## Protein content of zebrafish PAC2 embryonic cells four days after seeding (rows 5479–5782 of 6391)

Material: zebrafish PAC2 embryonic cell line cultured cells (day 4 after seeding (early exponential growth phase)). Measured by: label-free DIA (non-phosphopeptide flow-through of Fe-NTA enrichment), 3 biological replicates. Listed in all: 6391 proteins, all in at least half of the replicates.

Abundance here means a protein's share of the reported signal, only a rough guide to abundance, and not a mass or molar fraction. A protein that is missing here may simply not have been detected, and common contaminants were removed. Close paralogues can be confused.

| Gene | Protein id | Name | Share (ppm) | Detected in |
| --- | --- | --- | --- | --- |
| tsc1a | A0A8M2BJ51 | TSC complex subunit 1a isoform X3 | 15 | 3/3 |
| rbsn | A0A8N7T814 | Rabenosyn-5 | 15 | 3/3 |
| alkbh8 | E9QB52 | tRNA (carboxymethyluridine(34)-5-O)-methyltransferase | 15 | 3/3 |
| dip2ba | A0A8M3AYD4 | Disco-interacting protein 2 homolog B-A isoform X1 | 15 | 3/3 |
| chmp2b | Q6NXD2 | Charged multivesicular body protein 2b | 15 | 3/3 |
| enpp4 | Q566N0 | Bis(5'-adenosyl)-triphosphatase enpp4 | 15 | 3/3 |
| prrx1a | Q7T373 | Paired mesoderm homeobox protein 1a | 15 | 3/3 |
| prkcbp1l | A0A8M3AV41 | Protein kinase C binding protein 1, like isoform X1 | 15 | 3/3 |
| mex3c | A0A8M1REM5 | RNA-binding E3 ubiquitin-protein ligase MEX3C | 15 | 2/3 |
| gtdc1 | Q568B7 | tRNA-queuosine alpha-mannosyltransferase | 15 | 3/3 |
| sh3gl1a | Q1MT71 | Endophilin-A | 15 | 3/3 |
| tcf3b | A0A0R4IMI6 | Transcription factor E2-alpha | 15 | 3/3 |
| r3hcc1l | E7F1G4 | Coiled-coil domain-containing protein R3HCC1L | 15 | 3/3 |
| ptprsa | A0A8M9P4K2 | protein-tyrosine-phosphatase | 15 | 3/3 |
| yars2 | F1Q4R5 | Tyrosine--tRNA ligase | 15 | 3/3 |
| slc36a4 | E7F8C6 | Solute carrier family 36 member 4 | 15 | 3/3 |
| tcof1 | A0A8M9QB70 | Uncharacterized protein tcof1 isoform X2 | 15 | 3/3 |
| crbn | Q68EH9 | Protein cereblon | 15 | 3/3 |
| glula | Q7T2P7 | Glutamine synthetase | 14 | 3/3 |
| usf2 | A0A8M9PGH7 | Upstream stimulatory factor 2 | 14 | 3/3 |
| A0A8M9PRK7 | A0A8M9PRK7 |  | 14 | 2/3 |
| ecm1b | A0A0R4IIK5 | Extracellular matrix protein 1b | 14 | 3/3 |
| pamr1a | A0A1L1QZP6 | Inactive serine protease PAMR1 isoform X2 | 14 | 3/3 |
| rbp5 | Q6W6P1 | Cellular retinol-binding protein type 1 | 14 | 3/3 |
| si:dkey-78a14.4 | E7FAM7 | arylamine N-acetyltransferase | 14 | 3/3 |
| setd1a | E9QGQ0 | SET domain-containing 1A, histone lysine methyltransferase | 14 | 3/3 |
| vps18 | P59015 | Vacuolar protein sorting-associated protein 18 homolog | 14 | 3/3 |
| stk11 | Q568P5 | Serine/threonine-protein kinase STK11 | 14 | 3/3 |
| aptx | P61799 | Aprataxin | 14 | 3/3 |
| rad54l2 | A0A8M2BLB3 | Helicase ARIP4 isoform X1 | 14 | 3/3 |
| man1a2 | B0V2X9 | alpha-1,2-Mannosidase | 14 | 3/3 |
| stx12l | E7F0D3 | Syntaxin-12 | 14 | 3/3 |
| specc1 | A0A8M2BFX5 | Cytospin-A | 14 | 3/3 |
| herc2 | A0A8M9QB68 | E3 ubiquitin-protein ligase HERC2 | 14 | 3/3 |
| ttpal | F1QZD8 | Alpha-tocopherol transfer protein-like | 14 | 3/3 |
| A0A8M9QGB2 | A0A8M9QGB2 |  | 14 | 3/3 |
| rfng | Q6KFX9 | Beta-1,3-N-acetylglucosaminyltransferase radical fringe | 14 | 3/3 |
| cfap36 | Q1RM35 | Cilia- and flagella-associated protein 36 | 14 | 3/3 |
| fam8a1b | Q56A52 | Family with sequence similarity 8, member A1 | 14 | 3/3 |
| pigg | E7FE54 | Si:ch73-49o8.1 | 14 | 3/3 |
| si:dkey-184a18.5 | E9QBC6 | Glutaredoxin-like protein | 14 | 3/3 |
| cenpu | A0A8M9QPA0 | Centromere protein U | 14 | 3/3 |
| col6a2 | A0A8M3AXV0 | Collagen alpha-2(VI) chain | 14 | 3/3 |
| dsc2l | F1QSQ0 | Desmocollin 2-like protein | 14 | 3/3 |
| smarcd2 | E7EYW7 | SWI/SNF-related matrix-associated actin-dependent regulator of chromatin subfamily D member 2 isoform X2 | 14 | 3/3 |
| mpc1 | F1Q6Z3 | Mitochondrial pyruvate carrier | 14 | 3/3 |
| cenpp | Q1LV50 | Centromere protein P | 14 | 3/3 |
| sestd1 | Q7SX85 | SEC14 domain and spectrin repeat-containing protein 1 | 14 | 3/3 |
| rmdn1 | A7MBU4 | Regulator of microtubule dynamics protein 1 | 14 | 3/3 |
| rhpn2 | Q6TNR1 | Rhophilin-2 | 14 | 3/3 |
| ints14 | Q1LWK5 | Integrator complex subunit 14 | 14 | 3/3 |
| pfdn4 | F1R0Z8 | Prefoldin subunit 4 | 14 | 3/3 |
| stard4 | A0A8M9PTU1 | StAR-related lipid transfer protein 4 | 14 | 3/3 |
| chchd3a | A0A8M3B8X9 | Coiled-coil-helix-coiled-coil-helix domain containing 3a isoform X2 | 14 | 3/3 |
| A0A8M9PCY4 | A0A8M9PCY4 |  | 14 | 3/3 |
| sh3glb1b | A0A0R4IS36 | Endophilin-B1 | 14 | 3/3 |
| liph | Q6DBU8 | Lipase member H | 14 | 3/3 |
| lamp1a | Q6P299 | Lysosome-associated membrane glycoprotein 1 | 14 | 3/3 |
| vav2 | A0A286Y8W8 | Vav 2 guanine nucleotide exchange factor | 14 | 3/3 |
| brd1b | A0A8M2BA66 | Bromodomain-containing protein 1b isoform X1 | 14 | 3/3 |
| loxl1 | Q2PS19 | protein-lysine 6-oxidase | 14 | 3/3 |
| wipf1b | A0A8M1QUR0 | WAS/WASL-interacting protein family member 1 | 14 | 2/3 |
| kiaa0319l | A0A8M1RTA0 | Dyslexia-associated protein KIAA0319-like protein homolog isoform X2 | 14 | 3/3 |
| gins1 | Q5XJQ9 | DNA replication complex GINS protein PSF1 | 14 | 3/3 |
| si:ch211-218c6.8 | A0A8M1PS84 | Apoptosis facilitator Bcl-2-like protein 14 | 14 | 3/3 |
| pcf11 | Q5U393 | Pre-mRNA cleavage complex 2 protein Pcf11 | 14 | 3/3 |
| abhd13 | Q32LS6 | Protein ABHD13 | 14 | 3/3 |
| clk4b | A0A2R8QAW9 | dual-specificity kinase | 14 | 3/3 |
| jmjd1cb | A0A8M2B2R0 | Probable JmjC domain-containing histone demethylation protein 2C | 14 | 3/3 |
| rnf170 | Q7SZN2 | E3 ubiquitin-protein ligase RNF170 | 14 | 3/3 |
| tbc1d4 | A0A8M1RM25 | TBC1 domain family member 4 | 14 | 3/3 |
| oxsm | F1R7W6 | 3-oxoacyl-[acyl-carrier-protein] synthase | 14 | 3/3 |
| emsy | Q7ZUV7 | BRCA2-interacting transcriptional repressor EMSY | 14 | 3/3 |
| vamp4 | F6P4N7 | Vesicle-associated membrane protein 4 | 14 | 3/3 |
| A0A8M6Z8C1 | A0A8M6Z8C1 |  | 14 | 3/3 |
| A0A8M3AP85 | A0A8M3AP85 |  | 14 | 3/3 |
| swap70b | Q1LYE0 | Switch-associated protein 70 | 14 | 3/3 |
| pnpla6 | A0A8M2B6R2 | lysophospholipase | 14 | 3/3 |
| steep1 | Q66I61 | STING ER exit protein | 14 | 3/3 |
| tpcn1 | A0A8M2BCG3 | Voltage-dependent calcium channel protein TPC1 | 14 | 3/3 |
| fggy | Q6NUW9 | FGGY carbohydrate kinase domain-containing protein | 14 | 3/3 |
| zgc:92907 | F1R0S3 | UDP-N-acetylglucosamine transferase subunit ALG13 | 14 | 3/3 |
| trmt10a | E7FBE2 | tRNA methyltransferase 10 homolog A | 14 | 3/3 |
| prkcz | Q4JG04 | Protein kinase C | 14 | 3/3 |
| acss1 | F1QYS7 | Acetyl-coenzyme A synthetase | 14 | 3/3 |
| lum | Q6IQQ7 | Lumican | 14 | 3/3 |
| A0A8M2BDZ6 | A0A8M2BDZ6 |  | 14 | 3/3 |
| LOC100149015 | F1QNU2 | Zgc:162509 | 14 | 3/3 |
| arhgef7a | A0A2R8Q515 | Rho guanine nucleotide exchange factor (GEF) 7a | 14 | 3/3 |
| A0A8M9PIB9 | A0A8M9PIB9 |  | 14 | 3/3 |
| ercc2 | F1Q5E7 | General transcription and DNA repair factor IIH helicase subunit XPD | 14 | 3/3 |
| exoc1 | A0A286Y9W9 | Exocyst complex component 1 | 14 | 3/3 |
| usp25 | A0A0R4IQS2 | Ubiquitin carboxyl-terminal hydrolase 25 | 14 | 3/3 |
| dhx36 | A0A8M2B5Q1 | ATP-dependent DNA/RNA helicase DHX36 | 14 | 3/3 |
| slc35e1 | Q802Y0 | Solute carrier family 35 member E1 | 14 | 3/3 |
| tnikb | A0A8M1N866 | non-specific serine/threonine protein kinase | 14 | 3/3 |
| letmd1 | A0A8M6YVW3 | LETM1 domain-containing protein 1 isoform X1 | 14 | 3/3 |
| LOC103908669 | A0A8M9PK34 | Uncharacterized protein isoform X1 | 14 | 3/3 |
| ece2b | A0A024B5K5 | endothelin-converting enzyme 1 | 14 | 3/3 |
| si:dkey-199f5.8 | E7FCM6 | Beta-1,4-galactosyltransferase | 14 | 3/3 |
| dlg1b | A0A0R4IEK3 | Disks large homolog 1 | 14 | 3/3 |
| A0A8M9PBH8 | A0A8M9PBH8 |  | 14 | 3/3 |
| tmub1 | Q6P135 | Transmembrane and ubiquitin-like domain-containing protein 1 | 14 | 3/3 |
| tpk1 | F1RBJ9 | Thiamine pyrophosphokinase | 14 | 3/3 |
| tgfb1a | Q7ZZU7 | Transforming growth factor beta | 14 | 3/3 |
| pkp3b | F1QWE6 | Plakophilin 3b | 14 | 3/3 |
| ints6l | Q7SYD9 | Integrator complex subunit 6 | 14 | 3/3 |
| lpin1a | B3DIU0 | phosphatidate phosphatase | 14 | 3/3 |
| pax6b | A0A0R4IQL7 | Paired box protein Pax-6 | 14 | 3/3 |
| guf1 | E7FFK6 | GTP-binding elongation factor GUF1 | 14 | 3/3 |
| tmem120aa | A3KNK1 | Transmembrane protein 120A-A | 13 | 3/3 |
| emc4 | Q6P011 | ER membrane protein complex subunit 4 | 13 | 3/3 |
| LOC558816 | A0A8N7TAQ2 | Ferritin | 13 | 2/3 |
| isy1 | A4FUN5 | Pre-mRNA-splicing factor ISY1 homolog | 13 | 3/3 |
| wdr89 | B8A4L8 | WD repeat-containing protein 89 | 13 | 3/3 |
| mrpl46 | Q6DGR0 | Large ribosomal subunit protein mL46 | 13 | 3/3 |
| gkup | F6NZ60 | Glucuronokinase with putative uridyl pyrophosphorylase | 13 | 3/3 |
| si:ch211-51e12.7 | Q5TYZ7 | Novel protein | 13 | 3/3 |
| herc3 | B8JLD4 | HECT and RLD domain-containing E3 ubiquitin protein ligase 3 | 13 | 3/3 |
| nucb2a | Q7ZUY4 | Nucleobindin 2a | 13 | 3/3 |
| prcc | A3KQS1 | Proline-rich mitotic checkpoint control factor | 13 | 3/3 |
| A0A8M9QGI0 | A0A8M9QGI0 |  | 13 | 3/3 |
| map3k4 | A0A0R4IK63 | Mitogen-activated protein kinase kinase kinase 4 | 13 | 3/3 |
| napaa | A4FVI4 | N-ethylmaleimide-sensitive factor attachment protein, alpha a | 13 | 2/3 |
| acin1b | F1Q511 | Apoptotic chromatin condensation inducer 1b | 13 | 3/3 |
| dcakd | F1QN99 | Dephospho-CoA kinase domain-containing protein | 13 | 3/3 |
| ralgapa1 | A0A8M9P0D7 | Ral GTPase-activating protein subunit alpha-1 isoform X11 | 13 | 3/3 |
| kif3b | F1QN54 | Kinesin-like protein KIF3B | 13 | 3/3 |
| zmym4.1 | F1R7N4 | Zinc finger MYM-type protein 4 isoform X1 | 13 | 3/3 |
| ppap2d | A0PJR3 | Phosphatidic acid phosphatase type 2D | 13 | 3/3 |
| epn1a | A0A0R4IUB6 | Epsin-1 | 13 | 3/3 |
| mboat2b | A0A0R4IJL5 | Lysophospholipid acyltransferase 2b | 13 | 3/3 |
| fbxo28 | A0A8M1P937 | F-box only protein 28 | 13 | 3/3 |
| mmp14b | B0R0I1 | Matrix metalloproteinase-14 | 13 | 3/3 |
| arhgap42b | A0A8M6YTR2 | Rho GTPase-activating protein 42 | 13 | 3/3 |
| pigq | F1QHT3 | Phosphatidylinositol N-acetylglucosaminyltransferase subunit Q isoform X1 | 13 | 3/3 |
| vamp3 | Q6IQK3 | Vesicle-associated membrane protein 3 | 13 | 3/3 |
| gtf2h2 | Q7ZVV4 | General transcription factor IIH subunit | 13 | 3/3 |
| cpeb4b | A0A0G2KYC0 | Cytoplasmic polyadenylation element-binding protein 4b | 13 | 2/3 |
| kif11 | F1QK82 | Kinesin family member 11 | 13 | 3/3 |
| pard3ab | Q7T1R3 | ASIP | 13 | 3/3 |
| tns2a | A0A8M2B8V3 | Tensin-2 isoform X3 | 13 | 3/3 |
| LOC563710 | A0A2R8Q9L0 | Leucine-rich repeat transmembrane neuronal protein 4 | 13 | 3/3 |
| limd2 | A0A8M3AQP1 | LIM domain-containing protein 2 isoform X1 | 13 | 3/3 |
| snx8a | F6NGW9 | Sorting nexin-8a | 13 | 3/3 |
| cluha | A0A8M2B4F2 | Clustered mitochondria protein homolog | 13 | 3/3 |
| lancl2 | A2RUX2 | LanC-like protein 2 | 13 | 3/3 |
| ift122 | Q6NYH1 | Intraflagellar transport protein 122 homolog | 13 | 3/3 |
| chd6 | A0A8M3BAM2 | Chromodomain-helicase-DNA-binding protein 6 isoform X2 | 13 | 3/3 |
| cdt1 | A0A8M6YZJ1 | DNA replication factor Cdt1 isoform X2 | 13 | 3/3 |
| pdcd2 | Q1MTH6 | Programmed cell death 2 | 13 | 3/3 |
| bmp1a | F1REM3 | Metalloendopeptidase | 13 | 3/3 |
| rgmb | Q6IYD1 | Dragon | 13 | 3/3 |
| rnf214 | A0A0R4IQ14 | RING finger protein 214 | 13 | 3/3 |
| ppp1r2 | Q6P0J0 | Protein phosphatase 1, regulatory (inhibitor) subunit 2 | 13 | 3/3 |
| mrps18a | Q5TYW5 | Large ribosomal subunit protein mL66 | 13 | 3/3 |
| fyco1a | A0A8M3B6E4 | FYVE and coiled-coil domain-containing protein 1 | 13 | 3/3 |
| cry4 | F1R2R7 | Cryptochrome circadian regulator 4 | 13 | 3/3 |
| ift52 | Q5PRA7 | Ift52 protein | 13 | 3/3 |
| A0A8M9PXG7 | A0A8M9PXG7 |  | 13 | 3/3 |
| kalrna | A0A8M3B2F5 | non-specific serine/threonine protein kinase | 13 | 3/3 |
| armc8 | Q05AL1 | Armadillo repeat-containing protein 8 | 13 | 3/3 |
| phf11 | A0A8M9PSY4 | PHD finger protein 11 isoform X2 | 13 | 3/3 |
| exoc8 | A4IG64 | Exocyst complex component 8 | 13 | 3/3 |
| tep1 | A0A8M3AXG0 | Telomerase protein component 1 | 13 | 3/3 |
| spdl1 | A7MD70 | Protein Spindly | 13 | 3/3 |
| arf2b | Q7ZUZ7 | ADP-ribosylation factor | 13 | 3/3 |
| zgc:153317 | F1RE72 | Normal mucosa of esophagus-specific gene 1 protein | 13 | 3/3 |
| adgre5b.2 | R4GDT3 | Adhesion G protein-coupled receptor E5 | 13 | 3/3 |
| gga3a | A4IGH8 | Gga3 protein | 13 | 3/3 |
| si:dkey-98f17.5 | B3DHW7 | Si:dkey-98f17.5 | 13 | 3/3 |
| phkb | F1Q6F0 | Phosphorylase b kinase regulatory subunit | 13 | 3/3 |
| A0A8N7TEF1 | A0A8N7TEF1 |  | 13 | 3/3 |
| phlda2 | Q503L1 | Pleckstrin homology-like domain family A member 2 | 13 | 3/3 |
| kpna1 | A0A8N7TBY9 | Importin subunit alpha | 13 | 3/3 |
| A0A8M2BFC8 | A0A8M2BFC8 |  | 13 | 3/3 |
| atg4a | Q4VBK1 | Cysteine protease | 13 | 3/3 |
| pde4ba | A0A8M9PMW2 | Phosphodiesterase | 13 | 3/3 |
| ralgapb | A0A286Y9P2 | Ral GTPase-activating protein subunit beta | 13 | 3/3 |
| ugt5b2 | E7EZQ8 | UDP glucuronosyltransferase 5 family, polypeptide B2 | 13 | 3/3 |
| cacna2d1a | A0A8M2BBW2 | Voltage-dependent calcium channel subunit alpha-2/delta-1a isoform X4 | 13 | 3/3 |
| trpt1 | Q5EAR5 | tRNA 2'-phosphotransferase 1 | 13 | 3/3 |
| antxr2a | A4QP34 | Anthrax toxin receptor | 13 | 3/3 |
| cnpy3 | A3KNS2 | Protein canopy homolog 3 | 13 | 3/3 |
| mcee | Q502B7 | Methylmalonyl-CoA epimerase, mitochondrial | 13 | 3/3 |
| mark3a | A0A2R8QKT7 | MAP/microtubule affinity-regulating kinase 3 | 13 | 3/3 |
| mrpl43 | Q6DH43 | Large ribosomal subunit protein mL43 | 13 | 3/3 |
| lipt2 | Q29R99 | Octanoyl-[acyl-carrier-protein]:protein N-octanoyltransferase LIPT2, mitochondrial | 13 | 3/3 |
| rigi | A0A0D5W690 | RNA helicase | 13 | 3/3 |
| dock10 | X1WF60 | Dedicator of cytokinesis 10 | 13 | 3/3 |
| hectd4 | A0A8M3B1P1 | Probable E3 ubiquitin-protein ligase HECTD4 isoform X2 | 13 | 3/3 |
| edem3 | A0A8M2BE98 | alpha-1,2-Mannosidase | 13 | 3/3 |
| elf2b | A0A2R8QIV0 | E74-like factor 2b (ets domain transcription factor) | 13 | 3/3 |
| kdm5c | A0A8M6Z830 | Lysine-specific demethylase 5D | 13 | 3/3 |
| abhd17aa | A4IG68 | palmitoyl-protein hydrolase | 13 | 3/3 |
| relb | A0A8M9P750 | Transcription factor RelB isoform X1 | 13 | 3/3 |
| fgfrl1b | Q5K373 | Fibroblast growth factor receptor-like 1 | 13 | 3/3 |
| slc25a47b | A4QNX2 | Solute carrier family 25 member 47-B | 13 | 3/3 |
| wwtr1 | A0A8M2B8N9 | WW domain-containing transcription regulator protein 1 isoform X1 | 13 | 3/3 |
| cog4 | Q29RB1 | Conserved oligomeric Golgi complex subunit 4 | 13 | 3/3 |
| nrg1 | A0A0R4IBM0 | Neuregulin 1 | 13 | 3/3 |
| fanca | Q1X874 | Fanconi anemia A | 13 | 3/3 |
| nudt12 | A0A8M9Q9P3 | NAD-capped RNA hydrolase NUDT12 | 13 | 3/3 |
| cant1a | Q6NUZ5 | Soluble calcium-activated nucleotidase 1 | 13 | 3/3 |
| ppp1r9ala | A0A286YAV6 | Neurabin-1 | 13 | 3/3 |
| galnt7 | A0A286YBK3 | Polypeptide N-acetylgalactosaminyltransferase | 12 | 3/3 |
| kdm4aa | A0A8M2BCZ2 | [histone H3]-trimethyl-L-lysine(9) demethylase | 12 | 3/3 |
| erc1b | A0A8M3B1J3 | ELKS/Rab6-interacting/CAST family member 1 isoform X4 | 12 | 3/3 |
| agfg1b | A0A8M2BAC3 | Arf-GAP domain and FG repeat-containing protein 1b isoform X1 | 12 | 3/3 |
| ctnnd2b | A0A8M3AXB2 | Catenin delta-2b isoform X6 | 12 | 3/3 |
| usp40 | F1Q7D2 | Ubiquitin carboxyl-terminal hydrolase 40 | 12 | 3/3 |
| emilin1b | Q0VA81 | Elastin microfibril interfacer 1b | 12 | 3/3 |
| accs | F1QMK2 | 1-aminocyclopropane-1-carboxylate synthase homolog (Arabidopsis)(non-functional) | 12 | 3/3 |
| plcd3b | F1QJ13 | Phosphoinositide phospholipase C | 12 | 3/3 |
| btr18 | I3ISK5 | Bloodthirsty-related gene family, member 18 | 12 | 3/3 |
| wu:fb94c06 | Q566N6 | Uncharacterized protein LOC550591 | 12 | 3/3 |
| ubac2 | A1L247 | Zgc:158645 | 12 | 3/3 |
| cbx1a | F1QM86 | Chromobox homolog 1a (HP1 beta homolog Drosophila) | 12 | 3/3 |
| arhgef18a | A0A8M3AXD6 | Rho guanine nucleotide exchange factor 18a isoform X1 | 12 | 3/3 |
| kirrel1a | Q6NY23 | Kin of IRRE-like protein 1 | 12 | 3/3 |
| si:ch73-40i7.5 | E7FED4 | Amyloid-beta A4 precursor protein-binding family A member 3 | 12 | 3/3 |
| rpz5 | A8KB57 | Rapunzel 5 | 12 | 2/3 |
| wdr74 | Q08C95 | WD repeat domain 74 | 12 | 3/3 |
| sp100.2 | A0A8M9PQJ3 | Chromodomain-helicase-DNA-binding protein 5 isoform X2 | 12 | 3/3 |
| rcbtb2 | F1QWN9 | RCC1 and BTB domain-containing protein 2 | 12 | 3/3 |
| si:ch211-91p5.3 | A0A2R8QA84 | Si:ch211-91p5.3 | 12 | 3/3 |
| camsap2a | A0A8M2BHT6 | Calmodulin-regulated spectrin-associated protein 2a isoform X2 | 12 | 3/3 |
| kdm2aa | A0A0R4IH56 | [histone H3]-dimethyl-L-lysine(36) demethylase | 12 | 3/3 |
| tssc4 | F1Q8E9 | U5 small nuclear ribonucleoprotein TSSC4 | 12 | 3/3 |
| arih1 | Q6PFJ9 | E3 ubiquitin-protein ligase arih1 | 12 | 3/3 |
| emc8 | Q7ZUY2 | Cox4 neighbor | 12 | 3/3 |
| plxna1a | A0A8M1RJK2 | Plexin-A1 | 12 | 3/3 |
| p33monox | A4QNZ7 | Putative monooxygenase p33MONOX | 12 | 3/3 |
| eif3hb | Q5PR67 | Eukaryotic translation initiation factor 3 subunit H-B | 12 | 3/3 |
| usta | A0A8M3AWA0 | Uronyl 2-sulfotransferase | 12 | 3/3 |
| ppfibp1a | A0A0J9YJ57 | PPFIA-binding protein 1a | 12 | 3/3 |
| zswim8 | A0A0R4IMH7 | Zinc finger SWIM domain-containing protein 8 isoform X2 | 12 | 3/3 |
| A0A8M6YY70 | A0A8M6YY70 |  | 12 | 3/3 |
| A0A8M9PS63 | A0A8M9PS63 |  | 12 | 3/3 |
| sec61al2 | Q90YL4 | Protein transport protein Sec61 subunit alpha-like 2 | 12 | 3/3 |
| gpd1a | Q567A1 | Glycerol-3-phosphate dehydrogenase [NAD(+)] | 12 | 3/3 |
| edrf1 | A0A0R4IK17 | Erythroid differentiation regulatory factor 1 | 12 | 3/3 |
| golm2 | A0A1D5NSL0 | Protein GOLM2 | 12 | 3/3 |
| clp1 | E7F3I6 | Polyribonucleotide 5'-hydroxyl-kinase Clp1 | 12 | 3/3 |
| lgsn | Q29RF4 | Lengsin | 12 | 3/3 |
| rpp30 | Q5BJK2 | Ribonuclease P protein subunit p30 | 12 | 3/3 |
| stx10 | E7EXN4 | Syntaxin-10 | 12 | 3/3 |
| b9d1 | Q503B7 | B9 domain-containing protein 1 | 12 | 3/3 |
| creg2 | Q5U391 | Cellular repressor of E1A-stimulated genes 2 | 12 | 3/3 |
| kank1b | A0A8M2BJ97 | KN motif and ankyrin repeat domain-containing protein 1b isoform X1 | 12 | 3/3 |
| plod2 | A4U7F9 | procollagen-lysine 5-dioxygenase | 12 | 3/3 |
| sec62 | Q4V8Z6 | Translocation protein SEC62 | 12 | 3/3 |
| A0A8M9Q0B8 | A0A8M9Q0B8 |  | 12 | 3/3 |
| cdk17 | A0A8M9QBJ4 | cyclin-dependent kinase | 12 | 3/3 |
| zgc:64002 | F1QUL7 | Uncharacterized protein LOC393330 | 12 | 3/3 |
| rasef | B8JLE6 | Ras and EF-hand domain-containing protein | 12 | 3/3 |
| rbm42 | Q6DRG1 | RNA-binding protein 42 | 12 | 2/3 |
| A0A8M9PFT6 | A0A8M9PFT6 |  | 12 | 3/3 |
| fsaf1 | B3DHE5 | Uncharacterized protein C1orf131 homolog | 12 | 3/3 |
| med25 | Q6PEH8 | Mediator of RNA polymerase II transcription subunit 25 | 12 | 3/3 |
| gabarapa | Q6PSS4 | GABA(A) receptor associated protein | 12 | 3/3 |
| eef2a.1 | Q1LYG5 | Elongation factor 2a.1 | 12 | 3/3 |
| A0A8M9QFP9 | A0A8M9QFP9 |  | 12 | 3/3 |
| arid4b | A0A8M1RMF8 | AT-rich interactive domain-containing protein 4B | 12 | 2/3 |
| mad1l1 | D9IWE2 | Mitotic spindle assembly checkpoint protein MAD1 | 12 | 3/3 |
| psmb9a | Q9PUS3 | Proteasome subunit beta | 12 | 3/3 |
| vbp1 | Q503D5 | Prefoldin subunit 3 | 12 | 3/3 |
| zgc:77739 | Q6P2T7 | UPF0462 protein C4orf33 homolog | 12 | 3/3 |
| myo9b | A0A8M2BIN4 | Unconventional myosin-IXb isoform X5 | 12 | 3/3 |
| slc24a3 | A0A8N7T746 | Sodium/potassium/calcium exchanger 3 | 12 | 3/3 |
| A0A8M6Z0K9 | A0A8M6Z0K9 |  | 12 | 3/3 |
| si:dkey-16l2.16 | A0A8M9PYI3 | Ras-related protein Rab-35 | 12 | 3/3 |
| zranb2 | A0A8M6Z7B1 | Zinc finger Ran-binding domain-containing protein 2 | 12 | 3/3 |
| A0A8M9PCL1 | A0A8M9PCL1 |  | 12 | 3/3 |
| si:ch73-91k6.2 | E7FDN9 | Alpha-1,6-mannosyl-glycoprotein 2-beta-N-acetylglucosaminyltransferase | 12 | 3/3 |
| eif4ebp1 | Q6PFS8 | Eukaryotic translation initiation factor 4E-binding protein 1 | 12 | 3/3 |
| slu7 | Q5U3F2 | Pre-mRNA-splicing factor SLU7 | 12 | 3/3 |
| sos1 | A2RRV5 | Son of sevenless homolog 1 | 12 | 3/3 |
| fynb | F1RDG9 | Tyrosine-protein kinase fynb | 12 | 3/3 |
| tubgcp4 | B3DIU9 | Gamma-tubulin complex component | 12 | 3/3 |
| rnf220a | A0A8M9PXZ7 | E3 ubiquitin-protein ligase RNF220a isoform X1 | 12 | 2/3 |
| col8a1b | X1WGI4 | Collagen alpha-1(VIII) chain | 12 | 3/3 |
| mdc1 | A0A8N7T6W3 | Mediator of DNA damage checkpoint protein 1 | 12 | 3/3 |
| arhgap35b | A5PF53 | Rho GTPase-activating protein 35 | 12 | 3/3 |
| bptf | A0A8M2BJ03 | Nucleosome-remodeling factor subunit BPTF isoform X9 | 12 | 3/3 |
| mrps21 | F1QKS9 | 28S ribosomal protein S21, mitochondrial | 12 | 3/3 |
| prpf4ba | B0V1K6 | Serine/threonine-protein kinase PRP4 homolog | 12 | 3/3 |
| rdh14a | Q5XJB5 | Retinol dehydrogenase 14a | 12 | 2/3 |
| snx33 | B5RHZ3 | Sorting nexin | 12 | 3/3 |
| mtmr11 | E7F7E6 | Myotubularin-related protein 11 | 11 | 3/3 |
| A0A8M3ANV3 | A0A8M3ANV3 |  | 11 | 3/3 |
| pals2b | Q1LW94 | MAGUK p55 subfamily member 6b | 11 | 3/3 |
| ankzf1 | A0A8M6Z8J2 | tRNA endonuclease ANKZF1 | 11 | 3/3 |
| hps1 | Q32PM6 | Zgc:123240 | 11 | 3/3 |
| cwc25 | Q7ZVW8 | CWC25 spliceosome-associated protein homolog | 11 | 3/3 |
| ctsh | Q6NWF2 | Pro-cathepsin H | 11 | 3/3 |
| ncoa3 | A0A8M9QDK0 | Nuclear receptor coactivator 3 | 11 | 3/3 |
| A0A8M6YZC0 | A0A8M6YZC0 |  | 11 | 3/3 |
| znf687b | F6NSX9 | Zinc finger protein 687b | 11 | 2/3 |
| ezh1 | A0A8M2BBL7 | [histone H3]-lysine(27) N-trimethyltransferase | 11 | 3/3 |
| syvn1 | A5PMC1 | RING-type E3 ubiquitin transferase | 11 | 3/3 |
| si:zfos-364h11.1 | A0A8M6YTX1 | NLR family CARD domain-containing protein 3 isoform X2 | 11 | 2/3 |
| rell1 | F1QK31 | RELT-like 1 | 11 | 3/3 |
| tlr3 | Q32PW5 | Toll-like receptor 3 | 11 | 3/3 |